## Arabidopsis thaliana GLX2-2 (Hydroxyacylglutathione hydrolase cytoplasmic)

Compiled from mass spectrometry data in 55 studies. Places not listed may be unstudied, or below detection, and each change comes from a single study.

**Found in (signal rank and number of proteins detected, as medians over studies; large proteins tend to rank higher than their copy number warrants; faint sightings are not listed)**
* cell suspension culture — rank 880 of 4800 (1 study)
* dry seed — rank 940 of 2800 (1 study)
* leaf epidermis — rank 1100 of 3700 (1 study)
* seedling — rank 1300 of 3900 (16 studies, middle half 1100 to 1800)
* leaf epidermis (Arabidopsis thaliana with Fusarium graminearum) — rank 1200 of 3600 (1 study)
* root — rank 1600 of 5700 (6 studies, 1300 to 2400)
* leaf — rank 1100 of 2700 (10 studies, middle half 870 to 1300)
* seed — rank 840 of 1400 (3 studies, 630 to 850)
* shoot — rank 1600 of 4400 (5 studies, 1000 to 2500)
* rosette — rank 1500 of 3100 (4 studies, 430 to 2600)
* whole plant — rank 1900 of 4600 (5 studies, 1300 to 2500)
* cultured cells — rank 1700 of 3500 (3 studies, 660 to 1800)
* mature pollen — rank 2600 of 3700 (1 study)

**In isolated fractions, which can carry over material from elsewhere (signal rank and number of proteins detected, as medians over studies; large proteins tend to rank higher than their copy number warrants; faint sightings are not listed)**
* cell suspension culture, soluble fraction — rank 650 of 6000 (1 study)
* hypocotyl, cytosol — rank 520 of 2900 (1 study)
* leaf apoplast, apoplastic fluid — rank 430 of 1800 (1 study)
* leaf apoplast, apoplastic fluid (Arabidopsis thaliana with Albugo laibachii) — rank 480 of 2000 (1 study)
* leaf apoplast, apoplastic fluid (Arabidopsis thaliana with Albugo candida) — rank 590 of 2000 (1 study)
* seed, polysomes — rank 1100 of 6400 (1 study)
* seed, monosomes — rank 1400 of 5900 (1 study)

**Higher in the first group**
* Arabidopsis thaliana plants; carbon starvation vs control with carbon, in atg8 nine-gene mutant: 1.5-fold (n=4)

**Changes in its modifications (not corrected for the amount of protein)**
* K82 ubiquitination (K-ε-GG) (O24496): 10-day-old Arabidopsis thaliana seedlings; dexamethasone (10 µM, 6 h, VND7 induction) vs mock, in VND7-VP16-GR line: 1.9-fold lower (n=4)